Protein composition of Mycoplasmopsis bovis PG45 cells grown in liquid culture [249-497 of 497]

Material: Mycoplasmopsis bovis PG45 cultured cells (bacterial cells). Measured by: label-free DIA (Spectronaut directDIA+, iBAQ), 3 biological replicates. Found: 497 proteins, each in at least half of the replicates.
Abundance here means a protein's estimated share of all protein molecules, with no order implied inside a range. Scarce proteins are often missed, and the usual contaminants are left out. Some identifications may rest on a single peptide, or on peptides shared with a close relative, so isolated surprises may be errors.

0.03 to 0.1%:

| Gene or accession | Protein |
| --- | --- |
| 312950088 | conserved hypothetical protein |
| 312950095 | ATP synthase F0, B subunit |
| 312950108 | tRNA (5-methylaminomethyl-2-thiouridylate)-methyltransferase |
| 312950125 | tyrosine--tRNA ligase |
| 312950136 | DNA ligase (NAD+) |
| 312950142 | peptidase, M22 family |
| 312950157 | segregation and condensation protein A |
| 312950165 | putative membrane protein |
| 312950178 | HAD-superfamily hydrolase, subfamily IIB |
| 312950179 | 2,3-bisphosphoglycerate-independent phosphoglycerate mutase |
| 312950192 | Fic family protein |
| 312950197 | putative lipoprotein |
| 312950200 | glutamyl-tRNA(Gln) amidotransferase, C subunit |
| 312950210 | conserved hypothetical protein |
| 312950212 | translation elongation factor P |
| 312950215 | pseudouridine synthase B, ribosomal large subunit |
| 312950241 | oligoendopeptidase F |
| 312950253 | putative lipoprotein |
| 312950284 | putative glycosyltransferase |
| 312950291 | putative lipoprotein (S41B peptidase family) |
| 312950304 | methionine--tRNA ligase |
| 312950317 | conserved hypothetical protein |
| 312950333 | peptidase, A8 (signal peptidase II) family |
| 312950350 | ribosomal protein L23 |
| 312950411 | transporter, Mg2+ transporter-E (MgtE) family |
| 312950413 | putative lipoprotein |
| 312950415 | valine--tRNA ligase |
| 312950417 | putative lipoprotein |
| 312950421 | prolipoprotein diacylglyceryl transferase |
| 312950457 | glutamate--tRNA ligase |
| 312950463 | orotidine 5'-phosphate decarboxylase |
| 312950464 | ATP-dependent DNA helicase PcrA |
| 312950479 | leucine--tRNA ligase |
| 312950500 | threonine--tRNA ligase |
| 312950569 | glutamyl-tRNA(Gln) amidotransferase, A subunit |
| 312950570 | methyltransferase, HemK family |
| 312950573 | Ser/Thr protein phosphatase family protein |
| 312950599 | acetate kinase |
| 312950608 | heat-inducible transcription repressor HrcA |
| 312950630 | conserved domain protein |
| 312950631 | oligopeptide ABC transporter, ATP-binding protein |
| 312950670 | thiamine biosynthesis/tRNA modification protein ThiI |
| 312950681 | transporter, PTS glucose-glucoside (Glc) family |
| 312950684 | tRNA (guanine-N(1)-)-methyltransferase |
| 312950691 | ribosomal large subunit pseudouridine synthase, RluA family |
| 312950742 | GTP-binding protein LepA |
| 312950762 | putative lipoprotein |
| 312950771 | Methionyl-tRNA formyltransferase |
| 312950805 | chromosomal replication initiator protein dnaA |
| 312950808 | carbohydrate kinase, pfkB family |
| 312950824 | SsrA-binding protein |
| 312950828 | ribonuclease R |

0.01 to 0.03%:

| Id | Protein |
| --- | --- |
| 312950075 | putative membrane protein |
| 312950094 | ATP synthase F1, delta subunit |
| 312950098 | oligopeptide ABC transporter, permease protein |
| 312950105 | phosphate acetyltransferase |
| 312950107 | site-specific DNA-methyltransferase (adenine-specific) |
| 312950109 | putative membrane protein |
| 312950115 | putative membrane protein |
| 312950126 | putative membrane protein |
| 312950139 | conserved hypothetical protein (ICEB-1 encoded) |
| 312950145 | cation transporter, P-type ATPase (P-ATPase) family |
| 312950146 | putative membrane protein |
| 312950151 | histidine acid phosphatase family protein |
| 312950153 | primosomal protein dnaI-like protein |
| 312950158 | tRNA uridine 5-carboxymethylaminomethyl modification enzyme GidA |
| 312950162 | prolyl aminopeptidase |
| 312950169 | putative lipoprotein |
| 312950171 | ribonuclease III |
| 312950172 | putative hexulose-6-phosphate isomerase |
| 312950186 | RecD/TraA family protein |
| 312950187 | tRNA binding domain protein |
| 312950188 | inorganic diphosphatase |
| 312950202 | conserved hypothetical protein |
| 312950208 | putative lipoprotein |
| 312950217 | S-adenosyl-methyltransferase MraW |
| 312950227 | putative membrane protein |
| 312950231 | nicotinate (nicotinamide) nucleotide adenylyltransferase/cytidylyltransferase domain protein |
| 312950234 | putative oligopeptide ABC transporter, substrate-binding protein |
| 312950239 | putative lipoprotein (S41B peptidase family) |
| 312950255 | glycerol uptake facilitator protein |
| 312950258 | RNA methyltransferase, TrmH family |
| 312950260 | type III restriction modification system, res subunit |
| 312950272 | phosphoglucomutase/phosphomannomutase family protein |
| 312950277 | L-ascorbate phosphorylating group translocator, permease protein SgaT |
| 312950285 | ISMbov4, transposase |
| 312950293 | DNA topoisomerase IV, B subunit |
| 312950295 | ribosomal large subunit pseudouridine synthase, RluA family |
| 312950306 | conserved hypothetical protein |
| 312950307 | aminotransferase, class V |
| 312950309 | conserved hypothetical protein |
| 312950321 | putative lipoprotein, LppD family |
| 312950322 | methionine aminopeptidase, type I |
| 312950325 | ATPase, AAA family |
| 312950327 | variable surface lipoprotein, VspH |
| 312950328 | SIS domain protein |
| 312950329 | conserved hypothetical protein |
| 312950335 | putative Type II restriction enzyme |
| 312950338 | putative membrane protein |
| 312950369 | 5-formyltetrahydrofolate cyclo-ligase family protein |
| 312950371 | conserved hypothetical protein |
| 312950379 | RNA methyltransferase, TrmH family |
| 312950384 | Fic family protein |
| 312950389 | conserved hypothetical protein TIGR00046 |
| 312950398 | putative lipoprotein |
| 312950399 | putative membrane protein |
| 312950407 | conserved hypothetical protein |
| 312950422 | CBS domain protein |
| 312950437 | conserved hypothetical protein |
| 312950441 | putative lipoprotein |
| 312950443 | peptidase M22 family, non-peptidase-like protein |
| 312950453 | RNA methyltransferase, TrmH family, group 3 |
| 312950459 | putative membrane protein |
| 312950460 | DNA-formamidopyrimidine glycosylase |
| 312950462 | membrane nuclease A |
| 312950476 | DNA polymerase III, alpha subunit, Gram-positive type |
| 312950478 | carbohydrate uptake ABC transporter-2 (CUT2) family, permease protein |
| 312950481 | ATPase, YjeE family |
| 312950482 | mraZ protein |
| 312950489 | ATPase, AAA family |
| 312950493 | phosphoenolpyruvate-dependent sugar phosphotransferase system, EIIA 2 |
| 312950502 | preprotein translocase, SecY subunit |
| 312950504 | conserved hypothetical protein |
| 312950508 | peptidyl-prolyl cis-trans isomerase, FKBP-type/co-chaperone GrpE family protein |
| 312950513 | conserved hypothetical protein (PARCEL family) |
| 312950514 | putative membrane protein |
| 312950518 | glutamyl-tRNA(Gln) amidotransferase, B subunit |
| 312950526 | magnesium-importing ATPase |
| 312950536 | alcohol dehydrogenase, zinc-dependent |
| 312950549 | putative hydrolase |
| 312950555 | cysteine--tRNA ligase |
| 312950559 | glucose-6-phosphate isomerase |
| 312950561 | ribosomal protein L33 |
| 312950562 | polyamine ABC transporter, permease protein |
| 312950563 | putative lipoprotein |
| 312950566 | putative recombination protein RecR |
| 312950578 | tRNA modification GTPase TrmE |
| 312950580 | bacterial luciferase family protein |
| 312950581 | putative membrane protein |
| 312950597 | conserved hypothetical protein (ICEB-2 encoded) |
| 312950607 | phosphoglucomutase/phosphomannomutase domain protein |
| 312950620 | putative membrane protein |
| 312950625 | DNA topoisomerase IV, A subunit |
| 312950626 | putative lipoprotein |
| 312950637 | conserved hypothetical protein |
| 312950640 | putative lipoprotein |
| 312950642 | putative lipoprotein |
| 312950645 | putative membrane protein |
| 312950646 | riboflavin kinase-like protein |
| 312950653 | tRNA(Ile)-lysidine synthetase |
| 312950655 | tRNA pseudouridine synthase B |
| 312950660 | ribosome biogenesis GTP-binding protein YsxC |
| 312950674 | NusB family protein |
| 312950690 | phosphotransferase permease, EIIB domain protein |
| 312950699 | conserved hypothetical protein |
| 312950700 | conserved domain protein |
| 312950701 | putative lipoprotein, LppD family |
| 312950703 | tryptophan--tRNA ligase |
| 312950705 | non-specific serine/threonine protein kinase |
| 312950714 | putative lipoprotein |
| 312950715 | holo-acyl carrier protein synthase |
| 312950720 | conserved domain protein |
| 312950733 | ISMbov5, transposase |
| 312950734 | 5'-3' exonuclease family protein |
| 312950737 | GTP-binding protein Era |
| 312950749 | oxidoreductase, short chain dehydrogenase/reductase family |
| 312950766 | phenylalanine--tRNA ligase, alpha subunit |
| 312950773 | excinuclease ABC, B subunit |
| 312950778 | ATP synthase F1, gamma subunit |
| 312950784 | ribosome small subunit-dependent GTPase A |
| 312950790 | conserved hypothetical protein |
| 312950799 | putative lipoprotein |
| 312950814 | DNA primase |
| 312950820 | hypothetical protein MBOVPG45_0219 |

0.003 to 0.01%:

| Gene or accession | Protein name |
| --- | --- |
| 312950074 | putative membrane protein |
| 312950090 | type I restriction-modification system, M subunit |
| 312950092 | glycosyltransferase, group 2 family |
| 312950112 | tetrapyrrole methylase family protein |
| 312950113 | putative membrane protein |
| 312950119 | DHH family protein |
| 312950130 | putative membrane protein |
| 312950150 | putative lipoprotein (ICEB-2 encoded) |
| 312950160 | putative lipoprotein |
| 312950168 | ISMbov4, transposase |
| 312950222 | ribonuclease P protein component |
| 312950242 | DNA polymerase III, alpha subunit |
| 312950245 | hypothetical protein MBOVPG45_0048 |
| 312950249 | 23S rRNA (uracil-5-)-methyltransferase RumA |
| 312950261 | putative membrane protein |
| 312950336 | deoxynucleoside kinase family protein |
| 312950337 | dimethyladenosine transferase |
| 312950357 | putative membrane protein (PARCEL family) |
| 312950360 | oligopeptide ABC transporter, permease protein |
| 312950366 | putative lipoprotein |
| 312950377 | putative membrane protein |
| 312950390 | putative membrane protein |
| 312950393 | polyamine ABC transporter, permease protein |
| 312950394 | pyridine nucleotide-disulfide oxidoreductase |
| 312950401 | DNA (cytosine-5-)-methyltransferase |
| 312950406 | conserved hypothetical protein |
| 312950447 | type III restriction-modification system, Mod subunit |
| 312950484 | putative membrane protein |
| 312950491 | putative membrane protein |
| 312950519 | conserved hypothetical protein |
| 312950532 | transketolase |
| 312950565 | putative membrane protein |
| 312950611 | putative membrane protein |
| 312950641 | peptidase, M42 family (glutamyl aminopeptidase family) |
| 312950657 | DNA repair protein RecO |
| 312950664 | tRNA (guanine-N(7)-)-methyltransferase |
| 312950680 | putative uracil-DNA glycosylase |
| 312950693 | putative membrane protein |
| 312950730 | conserved hypothetical protein |
| 312950748 | GTP-binding protein |
| 312950770 | putative membrane protein |
| 312950782 | DNA polymerase III subunit-like protein |
| 312950810 | conserved hypothetical protein |
| 312950811 | putative methyltransferase |

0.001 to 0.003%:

| Gene or accession | Protein name |
| --- | --- |
| 312950099 | methyltransferase GidB |
| 312950131 | putative DNA polymerase IV |
| 312950141 | conserved hypothetical protein (ICEB-1 encoded) |
| 312950166 | methyltransferase small domain protein |
| 312950180 | putative membrane protein |
| 312950262 | putative membrane protein (ICEB-1 encoded) |
| 312950308 | conserved hypothetical protein |
| 312950334 | putative membrane protein |
| 312950347 | glycerol transporter, ATP-binding protein GtsA |
| 312950348 | conserved hypothetical protein |
| 312950355 | putative lipoprotein |
| 312950387 | peptide/opine/nickel uptake ABC transporter (PepT) family, permease protein |
| 312950429 | kinase family protein |
| 312950433 | conserved hypothetical protein |
| 312950448 | putative membrane protein |
| 312950477 | phosphonate uptake ABC transporter (PhnT) family, ATP-binding protein |
| 312950480 | TraE family protein (ICEB-1 encoded) |
| 312950535 | ribonuclease HIII |
| 312950544 | putative membrane protein |
| 312950567 | glycerol ABC transporter, permease protein GtsB |
| 312950629 | putative lipoprotein |
| 312950708 | RecA protein |
| 312950758 | cobalt ABC transporter, permease protein |
| 312950792 | putative membrane protein |
| 312950834 | variable surface lipoprotein, VspM |

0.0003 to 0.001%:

| Id | Name |
| --- | --- |
| 312950149 | DNA polymerase III, delta subunit |
| 312950244 | cytidyltransferase-like domain protein |
| 312950281 | putative membrane protein |
| 312950300 | putative membrane protein (ICEB-1 encoded) |
| 312950440 | putative membrane protein |
| 312950777 | conserved hypothetical protein |